Title: Oryza sativa OsI_11522 (Uncharacterized protein)

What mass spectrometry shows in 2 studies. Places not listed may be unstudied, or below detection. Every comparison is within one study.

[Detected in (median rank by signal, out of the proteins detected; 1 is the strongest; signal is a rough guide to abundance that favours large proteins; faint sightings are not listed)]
leaf — #4300 of 10000 (1 study)

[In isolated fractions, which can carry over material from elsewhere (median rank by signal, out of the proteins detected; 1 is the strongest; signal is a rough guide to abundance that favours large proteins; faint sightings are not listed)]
leaf, plasma membrane — #530 of 2000 (1 study)
leaf sheath, plasma membrane — #520 of 1900 (1 study)